# Spcs1 Signal peptidase complex subunit 1, Rattus norvegicus

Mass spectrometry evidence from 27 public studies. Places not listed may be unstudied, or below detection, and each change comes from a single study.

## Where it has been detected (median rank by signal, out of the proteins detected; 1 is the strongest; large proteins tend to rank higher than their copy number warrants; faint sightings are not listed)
  INS-1E cells	no. 800 of 10000 (1 study)
  NR8383 cells	no. 990 of 6000 (1 study)
  heart primordium	no. 1600 of 7200 (1 study)
  submandibular gland	no. 1300 of 4700 (1 study)
  primitive heart tube	no. 1600 of 7100 (1 study)
  bone marrow mesenchymal stromal cells	no. 1600 of 7300 (1 study)
  liver	no. 1300 of 4300 (4 studies, 1100 to 2400)
  cultured neuronal cells	no. 1600 of 6300 (1 study)
  hippocampus	no. 2200 of 8000 (3 studies, 2100 to 6200)
  cortical neurons	no. 2000 of 4700 (1 study)
  PC12 cells	no. 1900 of 3600 (1 study)
  kidney	no. 3000 of 7600 (2 studies, 2500 to 3400)
  thymus	no. 2200 of 3800 (1 study)
  atrial cardiomyocytes	no. 2600 of 4400 (1 study)
  cerebellar white matter	no. 2800 of 4900 (1 study)
  cerebellum molecular layer	no. 2900 of 5100 (1 study)
  INS-1 cells	no. 3000 of 5000 (1 study)
  medial amygdala	no. 2900 of 4500 (1 study)
  spinal cord	no. 4200 of 6700 (2 studies, 3900 to 4500)
  neurointermediate lobe of pituitary	no. 4600 of 6800 (1 study)

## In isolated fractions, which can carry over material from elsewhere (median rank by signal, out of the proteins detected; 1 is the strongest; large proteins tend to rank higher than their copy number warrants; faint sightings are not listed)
  INS-1E cells, membranes	no. 360 of 9300 (1 study)
  L6 myoblasts, membranes	no. 1100 of 6200 (1 study)
  INS-1E cells, nucleus	no. 1500 of 9300 (1 study)
  liver, microsomes	no. 1300 of 5400 (1 study)

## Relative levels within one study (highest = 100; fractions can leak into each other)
  microvascular fragment spheroids 100, angiotumoroids 99, tumor cell spheroids 43
  fractions of INS-1E cells: membranes 100, whole 45, nucleus 26

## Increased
  angiotumoroid (tumor cells plus microvascular fragments) vs tumor cell spheroid [angiotumoroids of primary rat breast tumor cells co-cultured with adipose-derived microvascular fragments in low-attachment culture vs spheroids of primary rat breast tumor cells grown in low-attachment culture]: 2.2-fold (n=4)

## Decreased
  3 days of differentiation vs undifferentiated myoblasts [membrane-enriched fraction of rat L6 myoblast cell line differentiated into myotubes]: 1.5-fold (n=3)
  7-day myotubes vs undifferentiated myoblasts [membrane-enriched fraction of rat L6 myoblast cell line differentiated into myotubes]: 2.2-fold (n=3)

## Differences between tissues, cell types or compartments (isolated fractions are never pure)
  membrane fraction vs total lysate [Rattus norvegicus INS-1E cells]: 1.8-fold higher (n=3)
  nucleus vs total lysate [Rattus norvegicus INS-1E cells]: 1.8-fold lower (n=3)